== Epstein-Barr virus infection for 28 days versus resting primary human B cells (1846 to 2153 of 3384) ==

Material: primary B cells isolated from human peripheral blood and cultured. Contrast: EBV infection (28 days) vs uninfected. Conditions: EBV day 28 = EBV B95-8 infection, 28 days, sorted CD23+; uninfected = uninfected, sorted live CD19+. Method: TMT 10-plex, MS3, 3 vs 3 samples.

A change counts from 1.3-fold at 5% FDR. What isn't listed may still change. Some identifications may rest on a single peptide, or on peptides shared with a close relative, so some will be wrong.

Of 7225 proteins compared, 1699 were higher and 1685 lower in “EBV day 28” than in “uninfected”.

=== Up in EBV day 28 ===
TPT1  2-fold, 3/3 agree
LDHB  2-fold, 3/3 agree
FAM136A  2-fold, 3/3 agree
TMEM126B  2-fold, 3/3 agree
NCDN  2-fold, 3/3 agree
FER  2-fold, 3/3 agree
DHX33  2-fold, 3/3 agree
AGTPBP1  2-fold, 3/3 agree
ALAS1  2-fold, 3/3 agree
FDPS  2-fold, 3/3 agree
SH3BP5L  2-fold, 3/3 agree
ADI1  2-fold, 3/3 agree
UBE4A  2-fold, 3/3 agree
TFB2M  2-fold, 3/3 agree
EIF4G1  2-fold, 3/3 agree
ERO1A  2-fold, 3/3 agree
ACAD11  2-fold, 3/3 agree
TRIM5  2-fold, 3/3 agree
HSP90AB1  2-fold, 3/3 agree
RARS1  2-fold, 3/3 agree
GGH  2-fold, 3/3 agree
GALE  2-fold, 3/3 agree
CARM1  2-fold, 3/3 agree
MTHFD1  2-fold, 3/3 agree
UBAC1  2-fold, 2/2 agree
KLHDC4  2-fold, 3/3 agree
SEC63  2-fold, 3/3 agree
CEP131  2-fold, 3/3 agree
SASS6  2-fold, 3/3 agree
PPP1R14B  2-fold, 3/3 agree
CMIP  2-fold, 3/3 agree
LMAN2  2-fold, 3/3 agree
NEDD4L  2-fold, 3/3 agree
PRELID1  2-fold, 3/3 agree
COLGALT1  2-fold, 3/3 agree
EIF2AK3  2-fold, 3/3 agree
SRPK1  2-fold, 3/3 agree
DECR2  2-fold, 3/3 agree
MTDH  2-fold, 3/3 agree
PMS1  2-fold, 3/3 agree
TTLL12  2-fold, 3/3 agree
HSPH1  1.9-fold, 3/3 agree
SMYD4  1.9-fold, 3/3 agree
HEATR3  1.9-fold, 3/3 agree
CDK5  1.9-fold, 3/3 agree
REXO4  1.9-fold, 3/3 agree
GAN  1.9-fold, 3/3 agree
PANK3  1.9-fold, 3/3 agree
PUS3  1.9-fold, 3/3 agree
SLBP  1.9-fold, 3/3 agree
QARS1  1.9-fold, 3/3 agree
TSR1  1.9-fold, 3/3 agree
HERC1  1.9-fold, 3/3 agree
CCDC47  1.9-fold, 3/3 agree
CHPF2  1.9-fold, 3/3 agree
PLCB3  1.9-fold, 3/3 agree
ATG7  1.9-fold, 3/3 agree
ARHGEF12  1.9-fold, 3/3 agree
NOA1  1.9-fold, 3/3 agree
MRPS11  1.9-fold, 3/3 agree
SGTA  1.9-fold, 3/3 agree
CHP1  1.9-fold, 3/3 agree
SND1  1.9-fold, 3/3 agree
SYNJ2BP  1.9-fold, 3/3 agree
ALDH7A1  1.9-fold, 3/3 agree
EIF2A  1.9-fold, 3/3 agree
ATP13A1  1.9-fold, 3/3 agree
ARF5  1.9-fold, 3/3 agree
TOMM5  1.9-fold, 3/3 agree
CEP97  1.9-fold, 3/3 agree
CDC27  1.9-fold, 3/3 agree
FBXO6  1.9-fold, 3/3 agree
BLMH  1.9-fold, 3/3 agree
TXLNA  1.9-fold, 3/3 agree
PHPT1  1.9-fold, 3/3 agree
YBX3  1.9-fold, 3/3 agree
SDHAF4  1.9-fold, 2/2 agree
MIPEP  1.9-fold, 3/3 agree
DDB2  1.9-fold, 3/3 agree
SAR1B  1.9-fold, 3/3 agree
RILPL2  1.9-fold, 3/3 agree
TCF25  1.9-fold, 3/3 agree
C8orf33  1.9-fold, 3/3 agree
CDK8  1.9-fold, 2/2 agree
SYAP1  1.9-fold, 3/3 agree
EIF4A1  1.9-fold, 3/3 agree
TMEM214  1.9-fold, 3/3 agree
SPTY2D1  1.9-fold, 3/3 agree
ZAP70  1.9-fold, 3/3 agree
DSTN  1.9-fold, 3/3 agree
KIF13B  1.9-fold, 3/3 agree
PFKM  1.9-fold, 3/3 agree
EAF1  1.9-fold, 3/3 agree
MRPS7  1.9-fold, 3/3 agree
ZNF598  1.9-fold, 3/3 agree
NUDT4  1.9-fold, 3/3 agree
AGFG2  1.9-fold, 3/3 agree
TEFM  1.9-fold, 3/3 agree
STX17  1.9-fold, 3/3 agree
STRAP  1.9-fold, 3/3 agree
RPUSD1  1.9-fold, 3/3 agree
VMA12  1.9-fold, 3/3 agree
ERLIN2  1.9-fold, 3/3 agree
PFKP  1.9-fold, 3/3 agree
LARP1  1.9-fold, 3/3 agree
ANAPC2  1.9-fold, 3/3 agree
MARCKS  1.9-fold, 3/3 agree
ARSB  1.9-fold, 3/3 agree
MAGEH1  1.9-fold, 3/3 agree
ABITRAM  1.9-fold, 3/3 agree
GMPS  1.9-fold, 3/3 agree
ATAD3A  1.9-fold, 3/3 agree
FAM193B  1.9-fold, 3/3 agree
PGAM5  1.9-fold, 3/3 agree
CTNND1  1.9-fold, 3/3 agree
NF1  1.9-fold, 3/3 agree
MRPS17  1.9-fold, 3/3 agree
CLIP2  1.9-fold, 3/3 agree
IPO5  1.9-fold, 3/3 agree
MRPS28  1.9-fold, 3/3 agree
HBS1L  1.9-fold, 3/3 agree
TUBA1B  1.9-fold, 3/3 agree
ALDH1A2  1.9-fold, 3/3 agree
FASTKD2  1.8-fold, 3/3 agree
HSPD1  1.8-fold, 3/3 agree
GSTP1  1.8-fold, 3/3 agree
RAB5A  1.8-fold, 3/3 agree
HEXA  1.8-fold, 3/3 agree
TPP2  1.8-fold, 3/3 agree
PDE3B  1.8-fold, 3/3 agree
EHD4  1.8-fold, 3/3 agree
RIC1  1.8-fold, 3/3 agree
SRP54  1.8-fold, 3/3 agree
ZFP92  1.8-fold, 3/3 agree
MRPL39  1.8-fold, 3/3 agree
CDK2  1.8-fold, 3/3 agree
CKAP4  1.8-fold, 3/3 agree
EEF2K  1.8-fold, 3/3 agree
C6orf47  1.8-fold, 3/3 agree
MRPS9  1.8-fold, 3/3 agree
GBF1  1.8-fold, 3/3 agree
RNF139  1.8-fold, 3/3 agree
RIOK3  1.8-fold, 3/3 agree
NPC2  1.8-fold, 3/3 agree
MVD  1.8-fold, 3/3 agree
N4BP1  1.8-fold, 3/3 agree
APP  1.8-fold, 3/3 agree
DNAJC15  1.8-fold, 3/3 agree
DGKZ  1.8-fold, 3/3 agree
PC  1.8-fold, 3/3 agree
NBEAL1  1.8-fold, 3/3 agree
SSR1  1.8-fold, 3/3 agree
LZTR1  1.8-fold, 3/3 agree
DAP3  1.8-fold, 3/3 agree

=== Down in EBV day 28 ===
DLST  1.8-fold, 3/3 agree
RFXAP  1.8-fold, 3/3 agree
USF1  1.8-fold, 3/3 agree
GNG7  1.8-fold, 3/3 agree
ADD1  1.8-fold, 3/3 agree
MAP3K3  1.8-fold, 3/3 agree
UBC  1.8-fold, 3/3 agree
EMSY  1.8-fold, 3/3 agree
UQCRC2  1.8-fold, 3/3 agree
PRPS1  1.8-fold, 3/3 agree
CZIB  1.8-fold, 3/3 agree
ACD  1.8-fold, 3/3 agree
MBD1  1.8-fold, 3/3 agree
ZNF787  1.8-fold, 3/3 agree
NT5C  1.8-fold, 3/3 agree
MTMR1  1.8-fold, 3/3 agree
MAPK3  1.8-fold, 3/3 agree
COQ9  1.8-fold, 3/3 agree
TRIM34  1.8-fold, 3/3 agree
TUT4  1.8-fold, 3/3 agree
PHF23  1.8-fold, 3/3 agree
RHOF  1.8-fold, 3/3 agree
RBL2  1.8-fold, 3/3 agree
SRF  1.8-fold, 3/3 agree
ADH5  1.8-fold, 3/3 agree
ERCC6  1.8-fold, 3/3 agree
ATXN1L  1.8-fold, 3/3 agree
PSMD5  1.8-fold, 3/3 agree
COX6B1  1.8-fold, 3/3 agree
GFUS  1.8-fold, 3/3 agree
BCAP31  1.8-fold, 3/3 agree
NIF3L1  1.8-fold, 3/3 agree
DCLRE1C  1.8-fold, 3/3 agree
PFKFB3  1.8-fold, 3/3 agree
LYSMD2  1.8-fold, 3/3 agree
IRF2BP1  1.8-fold, 3/3 agree
CHMP2B  1.8-fold, 3/3 agree
SDE2  1.8-fold, 3/3 agree
BOD1L1  1.8-fold, 3/3 agree
CEP68  1.8-fold, 3/3 agree
MTHFR  1.8-fold, 3/3 agree
RGPD5  1.8-fold, 3/3 agree
BORCS7  1.8-fold, 3/3 agree
GDI2  1.8-fold, 3/3 agree
PRKAR1A  1.8-fold, 3/3 agree
ARL14EP  1.8-fold, 2/2 agree
UBA2  1.8-fold, 3/3 agree
FBXO38  1.8-fold, 3/3 agree
SMCHD1  1.8-fold, 3/3 agree
NSUN5  1.8-fold, 3/3 agree
NSMCE1  1.8-fold, 3/3 agree
TRIO  1.8-fold, 3/3 agree
OGFR  1.8-fold, 3/3 agree
IQSEC1  1.8-fold, 3/3 agree
ARPC5L  1.8-fold, 3/3 agree
CCDC12  1.8-fold, 3/3 agree
RNF2  1.8-fold, 3/3 agree
MTMR6  1.8-fold, 3/3 agree
C5orf24  1.8-fold, 3/3 agree
NFATC3  1.8-fold, 3/3 agree
NLRP1  1.8-fold, 3/3 agree
APBB1IP  1.8-fold, 3/3 agree
NAXE  1.8-fold, 3/3 agree
DHX40  1.8-fold, 3/3 agree
UGP2  1.8-fold, 3/3 agree
ZNF845  1.8-fold, 3/3 agree
TP53BP2  1.8-fold, 3/3 agree
SDHA  1.8-fold, 3/3 agree
SYNGR2  1.8-fold, 3/3 agree
C2CD5  1.8-fold, 3/3 agree
CXXC1  1.8-fold, 3/3 agree
STAG2  1.8-fold, 3/3 agree
MAPK1  1.8-fold, 3/3 agree
OSBPL2  1.8-fold, 3/3 agree
MGST3  1.8-fold, 2/2 agree
DMXL1  1.8-fold, 3/3 agree
SZT2  1.8-fold, 3/3 agree
DR1  1.8-fold, 3/3 agree
EEFSEC  1.8-fold, 3/3 agree
RABEP1  1.8-fold, 3/3 agree
NIPSNAP1  1.8-fold, 3/3 agree
EP300  1.8-fold, 3/3 agree
TRAPPC9  1.8-fold, 3/3 agree
CYC1  1.8-fold, 3/3 agree
SYF2  1.8-fold, 3/3 agree
UBQLN1  1.8-fold, 2/2 agree
KANSL2  1.8-fold, 3/3 agree
CARMIL2  1.8-fold, 3/3 agree
POLR2M  1.8-fold, 3/3 agree
ODF2  1.8-fold, 3/3 agree
APOOL  1.8-fold, 3/3 agree
METTL21A  1.8-fold, 3/3 agree
SCAF1  1.8-fold, 3/3 agree
INO80B  1.8-fold, 3/3 agree
VPS11  1.8-fold, 3/3 agree
DKC1  1.8-fold, 3/3 agree
RBBP5  1.8-fold, 3/3 agree
DFFB  1.8-fold, 3/3 agree
PDHA1  1.8-fold, 3/3 agree
FBXL20  1.8-fold, 3/3 agree
SP1  1.8-fold, 3/3 agree
ZNF592  1.8-fold, 3/3 agree
TRRAP  1.8-fold, 3/3 agree
PTPN7  1.8-fold, 3/3 agree
TAF3  1.8-fold, 3/3 agree
ACSF2  1.8-fold, 3/3 agree
SIRT1  1.8-fold, 3/3 agree
ZNF236  1.8-fold, 3/3 agree
FLNC  1.8-fold, 3/3 agree
CIRBP  1.8-fold, 3/3 agree
FBXW11  1.8-fold, 3/3 agree
SGPL1  1.8-fold, 3/3 agree
CAPZB  1.8-fold, 3/3 agree
RAB39B  1.8-fold, 3/3 agree
RAB30  1.8-fold, 3/3 agree
TDRKH  1.8-fold, 3/3 agree
LACTB  1.8-fold, 3/3 agree
REL  1.7-fold, 3/3 agree
SH3GLB2  1.7-fold, 3/3 agree
VPS41  1.7-fold, 3/3 agree
PRR12  1.7-fold, 3/3 agree
MTHFS  1.7-fold, 3/3 agree
NIT1  1.7-fold, 3/3 agree
ZFP62  1.7-fold, 3/3 agree
MTAP  1.7-fold, 3/3 agree
ARID1B  1.7-fold, 3/3 agree
ACYP1  1.7-fold, 3/3 agree
HNRNPUL2  1.7-fold, 3/3 agree
PDHB  1.7-fold, 3/3 agree
IQGAP1  1.7-fold, 3/3 agree
RO60  1.7-fold, 3/3 agree
DMAP1  1.7-fold, 3/3 agree
VTI1B  1.7-fold, 3/3 agree
MLLT1  1.7-fold, 3/3 agree
ACTR3B  1.7-fold, 3/3 agree
FOXJ2  1.7-fold, 3/3 agree
SEPHS1  1.7-fold, 3/3 agree
WASHC5  1.7-fold, 3/3 agree
NAXD  1.7-fold, 3/3 agree
VAV2  1.7-fold, 3/3 agree
ZNF830  1.7-fold, 3/3 agree
DENND2D  1.7-fold, 3/3 agree
CAPN1  1.7-fold, 3/3 agree
LSP1  1.7-fold, 3/3 agree
TPM1  1.7-fold, 3/3 agree
CRTC3  1.7-fold, 3/3 agree
TCEA1  1.7-fold, 3/3 agree
CBR4  1.7-fold, 3/3 agree
TINF2  1.7-fold, 3/3 agree
MSRA  1.7-fold, 3/3 agree
CBFB  1.7-fold, 3/3 agree
CHEK2  1.7-fold, 3/3 agree
HDGF  1.7-fold, 3/3 agree
STXBP3  1.7-fold, 3/3 agree